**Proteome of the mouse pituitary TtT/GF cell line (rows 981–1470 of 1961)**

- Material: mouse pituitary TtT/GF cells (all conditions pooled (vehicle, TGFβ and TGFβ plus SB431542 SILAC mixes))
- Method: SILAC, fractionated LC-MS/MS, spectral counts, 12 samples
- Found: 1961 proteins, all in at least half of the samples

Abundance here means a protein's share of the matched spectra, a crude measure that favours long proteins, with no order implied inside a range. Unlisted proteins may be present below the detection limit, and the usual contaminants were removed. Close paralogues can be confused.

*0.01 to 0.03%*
gene_name	description
Aaas	Aladin
Aacs	Acetoacetyl-CoA synthetase
Abcf1	ATP-binding cassette sub-family F member 1
Abracl	Costars family protein ABRACL
Acat2	Acetyl-CoA acetyltransferase, cytosolic
Acot2	Acyl-coenzyme A thioesterase 2, mitochondrial
Acsl4	Long-chain-fatty-acid--CoA ligase 4
Actl6a	Actin-like protein 6A
Add3	Gamma-adducin
Adh5	Alcohol dehydrogenase class-3
Adpgk	ADP-dependent glucokinase
Afdn	Afadin
Agl	Glycogen debranching enzyme
Ago2	Protein argonaute-2
Aifm1	Apoptosis-inducing factor 1, mitochondrial
Aimp2	Aminoacyl tRNA synthase complex-interacting multifunctional protein 2
Akr1a1	Aldo-keto reductase family 1 member A1
Akr1b8	Aldose reductase-related protein 2
Aldh6a1	Methylmalonate-semialdehyde/malonate-semialdehyde dehydrogenase [acylating], mitochondrial
Aldh9a1	4-trimethylaminobutyraldehyde dehydrogenase
Ampd3	AMP deaminase 3
Ankfy1	Rabankyrin-5
Ap1b1	AP-1 complex subunit beta-1
Ap1g1	AP-1 complex subunit gamma-1
Ap2a1	AP-2 complex subunit alpha-1
Ap3d1	AP-3 complex subunit delta-1
Ap3m1	AP-3 complex subunit mu-1
Apbb1ip	Amyloid beta A4 precursor protein-binding family B member 1-interacting protein
Arhgap1	Rho GTPase-activating protein 1
Arhgef1	Rho guanine nucleotide exchange factor 1
Arhgef2	Rho guanine nucleotide exchange factor 2
Arih1	E3 ubiquitin-protein ligase ARIH1
Arl6ip5	PRA1 family protein 3
Arpc5l	Actin-related protein 2/3 complex subunit 5-like protein
Ascc3	Activating signal cointegrator 1 complex subunit 3
Asl	Argininosuccinate lyase
Asph	Aspartyl/asparaginyl beta-hydroxylase
Ass1	Argininosuccinate synthase
Atg3	Ubiquitin-like-conjugating enzyme ATG3
Atl2	Atlastin-2
Atp5f1d	ATP synthase F(1) complex subunit delta, mitochondrial
Atp5mf	ATP synthase F(0) complex subunit f, mitochondrial
Atp6v0d1	V-type proton ATPase subunit d 1
Atp6v1e1	V-type proton ATPase subunit E 1
Atxn2	Ataxin-2
Axl	Tyrosine-protein kinase receptor UFO
Bcap31	B-cell receptor-associated protein 31
Bcat1	Branched-chain-amino-acid aminotransferase, cytosolic
Bclaf1	Bcl-2-associated transcription factor 1
Birc6	Dual E2 ubiquitin-conjugating enzyme/E3 ubiquitin-protein ligase BIRC6
Blmh	Bleomycin hydrolase
Bpnt1	3'(2'),5'-bisphosphate nucleotidase 1
Btf3l4	Transcription factor BTF3 homolog 4
Bzw1	eIF5-mimic protein 2
C1qbp	Complement component 1 Q subcomponent-binding protein, mitochondrial
Camk2g	Calcium/calmodulin-dependent protein kinase type II subunit gamma
Capn1	Calpain-1 catalytic subunit
Carhsp1	Calcium-regulated heat stable protein 1
Cav1	Caveolin-1
Cav2	Caveolin-2
Cavin3	Caveolae-associated protein 3
Cbx1	Chromobox protein homolog 1
Ccar2	Cell cycle and apoptosis regulator protein 2
Cd248	Endosialin
Cd34	Hematopoietic progenitor cell antigen CD34
Cd81	CD81 antigen
Cda	Cytidine deaminase
Cdc42bpb	Serine/threonine-protein kinase MRCK beta
Cdc42ep1	Cdc42 effector protein 1
Cdc5l	Cell division cycle 5-like protein
Cdh2	Cadherin-2
Cdv3	Protein CDV3
Celf2	CUGBP Elav-like family member 2
Cers2	Ceramide synthase 2
Ces1	Liver carboxylesterase 1
Cfdp1	Craniofacial development protein 1
Chchd3	MICOS complex subunit Mic19
Chd4	Chromodomain-helicase-DNA-binding protein 4
Chtop	Chromatin target of PRMT1 protein
Cisd1	CDGSH iron-sulfur domain-containing protein 1
Cisd2	CDGSH iron-sulfur domain-containing protein 2
Ckap5	Cytoskeleton-associated protein 5
Clint1	Clathrin interactor 1
Clpp	ATP-dependent Clp protease proteolytic subunit, mitochondrial
Clptm1	Putative lipid scramblase CLPTM1
Cnbp	CCHC-type zinc finger nucleic acid binding protein
Cnn1	Calponin-1
Cnpy4	Protein canopy homolog 4
Col4a1	Collagen alpha-1(IV) chain
Col5a1	Collagen alpha-1(V) chain
Col5a2	Collagen alpha-2(V) chain
Commd3	COMM domain-containing protein 3
Comt	Catechol O-methyltransferase
Cops3	COP9 signalosome complex subunit 3
Cops5	COP9 signalosome complex subunit 5
Cops7a	COP9 signalosome complex subunit 7a
Copz1	Coatomer subunit zeta-1
Cox6a1	Cytochrome c oxidase subunit 6A1, mitochondrial
Cpox	Oxygen-dependent coproporphyrinogen-III oxidase, mitochondrial
Cpt1a	Carnitine O-palmitoyltransferase 1, liver isoform
Crabp1	Cellular retinoic acid-binding protein 1
Creld2	Protein disulfide isomerase Creld2
Crk	Adapter molecule crk
Csnk2a2	Casein kinase II subunit alpha'
Csnk2b	Casein kinase II subunit beta
Cstb	Cystatin-B
Ctps2	CTP synthase 2
Ctsl	Procathepsin L
Ctsz	Cathepsin Z
Cyb5a	Cytochrome b5
Cyb5b	Cytochrome b5 type B
Cyfip1	Cytoplasmic FMR1-interacting protein 1
Cyp20a1	Cytochrome P450 20A1
Cyrib	CYFIP-related Rac1 interactor B
Dclk1	Serine/threonine-protein kinase DCLK1
Ddah1	N(G),N(G)-dimethylarginine dimethylaminohydrolase 1
Ddah2	Putative hydrolase DDAH2
Ddb1	DNA damage-binding protein 1
Ddr2	Discoidin domain-containing receptor 2
Ddt	D-dopachrome decarboxylase
Ddx42	ATP-dependent RNA helicase DDX42
Ddx46	Probable ATP-dependent RNA helicase DDX46
Dek	Protein DEK
Dhrs4	Dehydrogenase/reductase SDR family member 4
Dis3	Exosome complex exonuclease RRP44
Dnaja2	DnaJ homolog subfamily A member 2
Dnajc10	DnaJ homolog subfamily C member 10
Dnajc3	DnaJ homolog subfamily C member 3
Dnm1	Dynamin-1
Dnm2	Dynamin-2
Dnmt1	DNA (cytosine-5)-methyltransferase 1
Dpp3	Dipeptidyl peptidase 3
Drg1	Developmentally-regulated GTP-binding protein 1
Drg2	Developmentally-regulated GTP-binding protein 2
Dynll1	Dynein light chain 1, cytoplasmic
Dysf	Dysferlin
Efemp1	EGF-containing fibulin-like extracellular matrix protein 1
Ehbp1l1	EH domain-binding protein 1-like protein 1
Eif2b4	Translation initiation factor eIF2B subunit delta
Eif3g	Eukaryotic translation initiation factor 3 subunit G
Eif3h	Eukaryotic translation initiation factor 3 subunit H
Eif3j1	Eukaryotic translation initiation factor 3 subunit J-A
Eif3k	Eukaryotic translation initiation factor 3 subunit K
Eif4a2	Eukaryotic initiation factor 4A-II
Eif4e	Eukaryotic translation initiation factor 4E
Emc1	ER membrane protein complex subunit 1
Emc2	ER membrane protein complex subunit 2
Emd	Emerin
Emilin2	EMILIN-2
Eno3	Beta-enolase
Epb41l3	Band 4.1-like protein 3
Ergic1	Endoplasmic reticulum-Golgi intermediate compartment protein 1
Erlin2	Erlin-2
Erp29	Endoplasmic reticulum resident protein 29
Etfdh	Electron transfer flavoprotein-ubiquinone oxidoreductase, mitochondrial
Ewsr1	RNA-binding protein EWS
Fam3c	Protein FAM3C
Far1	Fatty acyl-CoA reductase 1
Farsa	Phenylalanine--tRNA ligase alpha subunit
Fbln1	Fibulin-1
Fbxo2	F-box only protein 2
Fip1l1	Pre-mRNA 3'-end-processing factor FIP1
Fis1	Mitochondrial fission 1 protein
Fkbp9	Peptidyl-prolyl cis-trans isomerase FKBP9
Fubp3	K Homology domain-containing protein
Galnt2	Polypeptide N-acetylgalactosaminyltransferase 2
Gatad2b	Transcriptional repressor p66-beta
Gatd3	Glutamine amidotransferase-like class 1 domain-containing protein 3, mitochondrial
Gbf1	Golgi-specific brefeldin A-resistance guanine nucleotide exchange factor 1
Gcat	2-amino-3-ketobutyrate coenzyme A ligase, mitochondrial
Gclm	Glutamate--cysteine ligase regulatory subunit
Gda	Guanine deaminase
Gigyf2	GRB10-interacting GYF protein 2
Glrx	Glutaredoxin-1
Gmds	GDP-mannose 4,6 dehydratase
Gna11	Guanine nucleotide-binding protein subunit alpha-11
Gng12	Guanine nucleotide-binding protein G(I)/G(S)/G(O) subunit gamma-12
Golga2	Golgin subfamily A member 2
Golim4	Golgi integral membrane protein 4
Gpc1	Glypican-1
Gpd2	Glycerol-3-phosphate dehydrogenase, mitochondrial
Grb2	Growth factor receptor-bound protein 2
Grhpr	Glyoxylate reductase/hydroxypyruvate reductase
Grpel1	GrpE protein homolog 1, mitochondrial
Gstt1	Glutathione S-transferase theta-1
Gstt3	Glutathione S-transferase theta-3
H2-D1	H-2 class I histocompatibility antigen, D-K alpha chain
Hdac1	Histone deacetylase 1
Hdgf	Hepatoma-derived growth factor
Hectd1	E3 ubiquitin-protein ligase HECTD1
Hgs	Hepatocyte growth factor-regulated tyrosine kinase substrate
Hibch	3-hydroxyisobutyryl-CoA hydrolase, mitochondrial
Hnrnpdl	Heterogeneous nuclear ribonucleoprotein D-like
Hnrnph2	Heterogeneous nuclear ribonucleoprotein H2
Hnrnpul1	Heterogeneous nuclear ribonucleoprotein U-like protein 1
Hsd17b7	3-keto-steroid reductase/17-beta-hydroxysteroid dehydrogenase 7
Hspa12a	Heat shock 70 kDa protein 12A
Ide	Insulin-degrading enzyme
Ifi204	Interferon-activable protein 204
Ifi211	Interferon-activable protein 211
Ikbip	Inhibitor of nuclear factor kappa-B kinase-interacting protein
Inmt	Indolethylamine N-methyltransferase
Irf2bp2	Interferon regulatory factor 2-binding protein 2
Itga6	Integrin alpha-6
Itgb4	Integrin beta-4
Jpt2	Jupiter microtubule associated homolog 2
Khdrbs1	KH domain-containing, RNA-binding, signal transduction-associated protein 1
Kif13b	Kinesin family member 13B
Klhdc4	Kelch domain-containing protein 4
Lamtor1	Ragulator complex protein LAMTOR1
Larp1	La-related protein 1
Larp7	La-related protein 7
Lasp1	LIM and SH3 domain protein 1
Lbr	Delta(14)-sterol reductase LBR
Letm1	Mitochondrial proton/calcium exchanger protein
Lgmn	Legumain
Lin7c	Protein lin-7 homolog C
Lmo7	LIM domain only 7
Loxl2	Lysyl oxidase homolog 2
Lsm2	U6 snRNA-associated Sm-like protein LSm2
Lsm4	U6 snRNA-associated Sm-like protein LSm4
Ltbp3	Latent-transforming growth factor beta-binding protein 3
M6pr	Cation-dependent mannose-6-phosphate receptor
Macf1	Microtubule-actin cross-linking factor 1, isoforms 1/2/3/4
Map1a	Microtubule-associated protein 1A
Map1s	Microtubule-associated protein 1S
Map2k2	Dual specificity mitogen-activated protein kinase kinase 2
Mat2b	Methionine adenosyltransferase 2 subunit beta
Mccc2	Methylcrotonoyl-CoA carboxylase beta chain, mitochondrial
Me2	NAD-dependent malic enzyme, mitochondrial
Mesd	LRP chaperone MESD
Mgat1	Alpha-1,3-mannosyl-glycoprotein 2-beta-N-acetylglucosaminyltransferase
Mix23	Protein MIX23
Mlec	Malectin
Mob4	MOB-like protein phocein
Mogs	Mannosyl-oligosaccharide glucosidase
Mrpl11	Large ribosomal subunit protein uL11m
Mrpl12	Large ribosomal subunit protein bL12m
Mrps34	Small ribosomal subunit protein mS34
Mrps7	Small ribosomal subunit protein uS7m
Mrps9	Small ribosomal subunit protein uS9m
Mrto4	mRNA turnover protein 4 homolog
Mtch2	Mitochondrial carrier homolog 2
Mthfd2	Bifunctional methylenetetrahydrofolate dehydrogenase/cyclohydrolase, mitochondrial
Mtpn	Myotrophin
Myg1	MYG1 exonuclease
Myl9	Myosin regulatory light polypeptide 9
Myo1e	Unconventional myosin-Ie
Myo5a	Unconventional myosin-Va
Myo6	Unconventional myosin-VI
Nans	N-acetylneuraminate-9-phosphate synthase
Ncstn	Nicastrin
Ndufa10	NADH dehydrogenase [ubiquinone] 1 alpha subcomplex subunit 10, mitochondrial
Ndufa9	NADH dehydrogenase [ubiquinone] 1 alpha subcomplex subunit 9, mitochondrial
Ndufb7	NADH dehydrogenase [ubiquinone] 1 beta subcomplex subunit 7
Ndufs2	NADH dehydrogenase [ubiquinone] iron-sulfur protein 2, mitochondrial
Nhlrc2	NHL repeat-containing protein 2
Nop2	28S rRNA (cytosine-C(5))-methyltransferase
Nploc4	Nuclear protein localization protein 4 homolog
Nptn	Neuroplastin
Nrdc	Nardilysin
Nrp1	Neuropilin-1
Nsun2	RNA cytosine C(5)-methyltransferase NSUN2
Nt5c	5'(3')-deoxyribonucleotidase, cytosolic type
Nudc	Nuclear migration protein nudC
Nudt21	Cleavage and polyadenylation specificity factor subunit 5
Nup133	Nuclear pore complex protein Nup133
Nup153	Nuclear pore complex protein Nup153
Nup35	Nucleoporin NUP35
Nup50	Nuclear pore complex protein Nup50
Nup85	Nuclear pore complex protein Nup85
Ogdhl	2-oxoglutarate dehydrogenase-like, mitochondrial
Otud4	OTU domain-containing protein 4
Oxsr1	Serine/threonine-protein kinase OSR1
P3h1	Prolyl 3-hydroxylase 1
Papss1	Bifunctional 3'-phosphoadenosine 5'-phosphosulfate synthase 1
Parp1	Poly [ADP-ribose] polymerase 1
Parp3	Protein mono-ADP-ribosyltransferase PARP3
Pcca	Propionyl-CoA carboxylase alpha chain, mitochondrial
Pcolce	Procollagen C-endopeptidase enhancer 1
Pcyox1	Prenylcysteine oxidase 1
Pdap1	28 kDa heat- and acid-stable phosphoprotein
Pdcd6	Programmed cell death protein 6
Pdgfrb	Platelet-derived growth factor receptor beta
Pdlim7	PDZ and LIM domain protein 7
Pfdn6	Prefoldin subunit 6
Pfkm	ATP-dependent 6-phosphofructokinase, muscle type
Pgls	6-phosphogluconolactonase
Pgp	Glycerol-3-phosphate phosphatase
Pgrmc2	Membrane-associated progesterone receptor component 2
Phf5a	PHD finger-like domain-containing protein 5A
Phldb1	Pleckstrin homology-like domain family B member 1
Phldb2	Pleckstrin homology-like domain family B member 2
Pip4p1	Type 1 phosphatidylinositol 4,5-bisphosphate 4-phosphatase
Plaa	Phospholipase A-2-activating protein
Plcb3	1-phosphatidylinositol 4,5-bisphosphate phosphodiesterase beta-3
Plrg1	Pleiotropic regulator 1
Pnn	Pinin
Poldip3	Polymerase delta-interacting protein 3
Por	NADPH--cytochrome P450 reductase
Ppfibp1	Liprin-beta-1
Ppid	Peptidyl-prolyl cis-trans isomerase D
Ppl	Periplakin
Ppme1	Protein phosphatase methylesterase 1
Ppp2r2a	Serine/threonine-protein phosphatase 2A 55 kDa regulatory subunit B alpha isoform
Ppp6r3	Serine/threonine-protein phosphatase 6 regulatory subunit 3
Prkaca	cAMP-dependent protein kinase catalytic subunit alpha
Prmt1	Protein arginine N-methyltransferase 1
Prmt5	Protein arginine N-methyltransferase 5
Prpf31	U4/U6 small nuclear ribonucleoprotein Prp31
Prpf40a	Pre-mRNA-processing factor 40 homolog A
Prpsap1	Phosphoribosyl pyrophosphate synthase-associated protein 1
Prune2	Protein prune homolog 2
Psip1	PC4 and SFRS1-interacting protein
Psmb2	Proteasome subunit beta type-2
Psmb6	Proteasome subunit beta type-6
Psmb7	Proteasome subunit beta type-7
Psmd9	26S proteasome non-ATPase regulatory subunit 9
Psme1	Proteasome activator complex subunit 1
Psme3	Proteasome activator complex subunit 3
Pspc1	Paraspeckle component 1
Ptgs1	Prostaglandin G/H synthase 1
Ptpn23	Tyrosine-protein phosphatase non-receptor type 23
Ptprk	Receptor-type tyrosine-protein phosphatase kappa
Puf60	Poly(U)-binding-splicing factor PUF60
Q91V76	Ester hydrolase C11orf54 homolog
Qdpr	Dihydropteridine reductase
Rab3gap1	Rab3 GTPase-activating protein catalytic subunit
Rab5a	Ras-related protein Rab-5A
Rab6a	Ras-related protein Rab-6A
Rae1	mRNA export factor
Raet1e	Retinoic acid early-inducible protein 1-epsilon
Ranbp1	Ran-specific GTPase-activating protein
Rap1b	Ras-related protein Rap-1b
Rbbp7	Histone-binding protein RBBP7
Rbm3	RNA-binding protein 3
Rbm39	RNA-binding protein 39
Rbms2	RNA-binding motif, single-stranded-interacting protein 2
Rbpj	Recombining binding protein suppressor of hairless
Rcn1	Reticulocalbin-1
Rdh11	Retinol dehydrogenase 11
Rer1	Protein RER1
Ripk3	Receptor-interacting serine/threonine-protein kinase 3
Rpl13a	Large ribosomal subunit protein uL13
Rpl26	Large ribosomal subunit protein uL24
Rps13	Small ribosomal subunit protein uS15
Rps23	Small ribosomal subunit protein uS12
Rps28	Small ribosomal subunit protein eS28
Rras2	Ras-related protein R-Ras2
S100a13	Protein S100-A13
S100a4	Protein S100-A4
Sae1	SUMO-activating enzyme subunit 1
Samhd1	Deoxynucleoside triphosphate triphosphohydrolase SAMHD1
Samm50	Sorting and assembly machinery component 50 homolog
Sar1b	Small COPII coat GTPase SAR1B
Scrn1	Secernin-1
Scyl1	N-terminal kinase-like protein
Sec16a	Protein transport protein Sec16A
Sec24b	SEC24 homolog B, COPII coat complex component
Selenof	Selenoprotein F
Sf3a2	Splicing factor 3A subunit 2
Sf3a3	Splicing factor 3A subunit 3
Sf3b5	Splicing factor 3B subunit 5
Sgpl1	Sphingosine-1-phosphate lyase 1
Sh3bgrl	Adapter Sh3bgrl
Sh3bgrl3	SH3 domain-binding glutamic acid-rich-like protein 3
Sh3gl1	Endophilin-A2
Sh3glb1	Endophilin-B1
Slc33a1	Acetyl-coenzyme A transporter 1
Slc7a1	High affinity cationic amino acid transporter 1
Smarca5	SWI/SNF-related matrix-associated actin-dependent regulator of chromatin subfamily A member 5
Snap47	Synaptosomal-associated protein 47
Snrnp40	U5 small nuclear ribonucleoprotein 40 kDa protein
Snrnp70	U1 small nuclear ribonucleoprotein 70 kDa
Snrpa	U1 small nuclear ribonucleoprotein A
Snrpa1	U2 small nuclear ribonucleoprotein A'
Snrpb	Small nuclear ribonucleoprotein-associated protein B
Snrpd1	Small nuclear ribonucleoprotein Sm D1
Snw1	SNW domain-containing protein 1
Snx2	Sorting nexin-2
Snx3	Sorting nexin-3
Sptlc2	Serine palmitoyltransferase 2
Srp68	Signal recognition particle subunit SRP68
Srpk1	SRSF protein kinase 1
Ssrp1	FACT complex subunit SSRP1
Stau1	Double-stranded RNA-binding protein Staufen homolog 1
Stk24	Serine/threonine-protein kinase 24
Stoml2	Stomatin-like protein 2, mitochondrial
Strn3	Striatin-3
Stt3b	Dolichyl-diphosphooligosaccharide--protein glycosyltransferase subunit STT3B
Stxbp3	Syntaxin-binding protein 3
Sub1	Activated RNA polymerase II transcriptional coactivator p15
Suclg2	Succinate--CoA ligase [GDP-forming] subunit beta, mitochondrial
Sun2	SUN domain-containing protein 2
Surf4	Surfeit locus protein 4
Syap1	Synapse-associated protein 1
Tbl1xr1	F-box-like/WD repeat-containing protein TBL1XR1
Tbl2	Transducin beta-like protein 2
Tfg	TFG protein
Thrap3	Thyroid hormone receptor-associated protein 3
Tial1	Nucleolysin TIAR
Timp3	Metalloproteinase inhibitor 3
Tjp1	Tight junction protein 1
Tln2	Talin-2
Tm9sf3	Transmembrane 9 superfamily member 3
Tmed7	Transmembrane emp24 domain-containing protein 7
Tmed9	Transmembrane emp24 domain-containing protein 9
Tmem214	Transmembrane protein 214
Tmtc3	Protein O-mannosyl-transferase TMTC3
Tmx3	Protein disulfide-isomerase TMX3
Tomm40	Mitochondrial import receptor subunit TOM40 homolog
Top1	DNA topoisomerase 1
Tpm3-rs7	Tropomyosin 3, related sequence 7
Tsfm	Elongation factor Ts, mitochondrial
Tsn	Translin
Tsr1	Pre-rRNA-processing protein TSR1 homolog
Tuba4a	Tubulin alpha-4A chain
Txn	Thioredoxin
Txnl1	Thioredoxin-like protein 1
Ube2i	SUMO-conjugating enzyme UBC9
Ube2m	NEDD8-conjugating enzyme Ubc12
Ube2n	Ubiquitin-conjugating enzyme E2 N
Ubl4a	Ubiquitin-like protein 4A
Uchl3	Ubiquitin carboxyl-terminal hydrolase isozyme L3
Ugt1a6	UDP-glucuronosyltransferase 1A6
Uqcrb	Cytochrome b-c1 complex subunit 7
Usp15	Ubiquitin carboxyl-terminal hydrolase 15
Usp4	Ubiquitin carboxyl-terminal hydrolase 4
Usp7	Ubiquitin carboxyl-terminal hydrolase 7
Vamp3	Vesicle-associated membrane protein 3
Vasp	Vasodilator-stimulated phosphoprotein
Vbp1	Prefoldin subunit 3
Vcan	Versican core protein
Vps29	Vacuolar protein sorting-associated protein 29
Vwa8	von Willebrand factor A domain-containing protein 8
Wdr12	Ribosome biogenesis protein WDR12
Wdr18	WD repeat-containing protein 18
Wnk1	Serine/threonine-protein kinase WNK1
Xpo5	Exportin-5
Xpot	Exportin-T
Ybx3	Y-box-binding protein 3
Ythdf1	YTH domain-containing family protein 1
Zc3h15	Zinc finger CCCH domain-containing protein 15
Zc3hav1	Zinc finger CCCH-type antiviral protein 1
Zfp36l2	mRNA decay activator protein ZFP36L2
Zfr	Zinc finger RNA-binding protein

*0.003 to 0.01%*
gene	name
Acadsb	Short/branched chain specific acyl-CoA dehydrogenase, mitochondrial
Adrm1	Proteasomal ubiquitin receptor ADRM1
Apeh	Acylamino-acid-releasing enzyme
Arfgap3	ADP-ribosylation factor GTPase-activating protein 3
Cpsf3	Cleavage and polyadenylation specificity factor subunit 3
Dnajc13	DnaJ heat shock protein family (Hsp40) member C13
Edc4	Enhancer of mRNA-decapping protein 4
Eml1	Echinoderm microtubule-associated protein-like 1
Enpp5	Ectonucleotide pyrophosphatase/phosphodiesterase family member 5
Faf2	FAS-associated factor 2
Fam50a	Protein FAM50A
Gga1	ADP-ribosylation factor-binding protein GGA1
Glipr2	Golgi-associated plant pathogenesis-related protein 1
Gpx4	Phospholipid hydroperoxide glutathione peroxidase GPX4
Hadh	Hydroxyacyl-coenzyme A dehydrogenase, mitochondrial
Hint2	Adenosine 5'-monophosphoramidase HINT2
Hk2	Hexokinase-2
Hook3	Protein Hook homolog 3
Lrrc47	Leucine-rich repeat-containing protein 47
Mia3	Transport and Golgi organization protein 1 homolog
Mprip	Myosin phosphatase Rho-interacting protein
Mrpl49	Large ribosomal subunit protein mL49
Mrps35	Small ribosomal subunit protein mS35
Ndrg2	Protein NDRG2
Ndufa13	NADH dehydrogenase [ubiquinone] 1 alpha subcomplex subunit 13
Nolc1	Nucleolar and coiled-body phosphoprotein 1
Nutf2	Nuclear transport factor 2
Ppm1a	Protein phosphatase 1A
Ppp1r11	E3 ubiquitin-protein ligase PPP1R11
Ppp6c	Serine/threonine-protein phosphatase 6 catalytic subunit
Rab23	Ras-related protein Rab-23
Slc16a1	Monocarboxylate transporter 1
Smchd1	Structural maintenance of chromosomes flexible hinge domain-containing protein 1
Snx4	Sorting nexin-4
Son	Protein SON
Specc1	Cytospin-B
Stam	Signal transducing adapter molecule 1
Suox	Sulfite oxidase, mitochondrial
Tns2	Tensin-2
Tollip	Toll-interacting protein
Ubap2	Ubiquitin-associated protein 2
Ube2k	Ubiquitin-conjugating enzyme E2 K
Zmpste24	CAAX prenyl protease 1 homolog
Zw10	Centromere/kinetochore protein zw10 homolog